== Exocyst complex component 6 (Exoc6), Rattus norvegicus [O54923] ==

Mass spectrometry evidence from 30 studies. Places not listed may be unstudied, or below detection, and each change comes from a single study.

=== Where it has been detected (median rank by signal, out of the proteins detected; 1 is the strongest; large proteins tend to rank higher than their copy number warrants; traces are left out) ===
lateral septum  no. 1200 of 3800 (1 study)
INS-1 832/13 cells  no. 1400 of 3200 (1 study)
kidney  no. 2300 of 6200 (4 studies, 1800 to 3300)
cultured neuronal cells  no. 2500 of 6300 (1 study)
NR8383 cells  no. 2600 of 6000 (1 study)
frontal cortex  no. 2600 of 5800 (2 studies, 1900 to 3300)
hippocampus  no. 3100 of 8000 (3 studies, 2900 to 3200)
medial prefrontal cortex  no. 2400 of 4500 (1 study)
heart  no. 2500 of 4400 (3 studies, 1200 to 3300)
neurointermediate lobe of pituitary  no. 3300 of 7400 (2 studies, 3100 to 3400)
spinal cord  no. 3000 of 6000 (2 studies, 2300 to 3600)
nucleus accumbens  no. 3000 of 5900 (2 studies, 2200 to 3800)
kidney tubules  no. 3100 of 5900 (1 study)
testis  no. 3000 of 5600 (1 study)
medial amygdala  no. 2800 of 4500 (1 study)
lung  no. 3700 of 7600 (2 studies, 3000 to 4400)
cerebral cortex  no. 2700 of 3900 (1 study)
INS-1 cells  no. 3100 of 5000 (1 study)
cortical neurons  no. 3000 of 4700 (1 study)
cardiomyocytes  no. 3400 of 5500 (1 study)
INS-1E cells  no. 4900 of 10000 (1 study)
glomerulus  no. 4200 of 6200 (1 study)

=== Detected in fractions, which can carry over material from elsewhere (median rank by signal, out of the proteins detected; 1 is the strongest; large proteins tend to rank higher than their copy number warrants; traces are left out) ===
frontal cortex, synaptosomes  no. 1700 of 6700 (1 study)

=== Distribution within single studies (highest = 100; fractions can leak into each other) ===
kidney 100, testis 54, lung 53, skeletal muscle 37
fractions of INS-1E cells: cytoplasm 100, whole 30, membranes 14, nucleus 7

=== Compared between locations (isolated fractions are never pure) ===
cytoplasm vs total lysate — Rattus norvegicus INS-1E cells — 2.5× higher (n=3)
membrane fraction vs total lysate — Rattus norvegicus INS-1E cells — 2.6× lower (n=3)
nucleus vs total lysate — Rattus norvegicus INS-1E cells — 4.4× lower (n=3)
lung vs kidney — Rattus norvegicus — 2× lower (n=4)
leg muscle vs kidney — Rattus norvegicus — 2.4× lower (n=4)
testis vs kidney — Rattus norvegicus — 1.7× lower (n=4)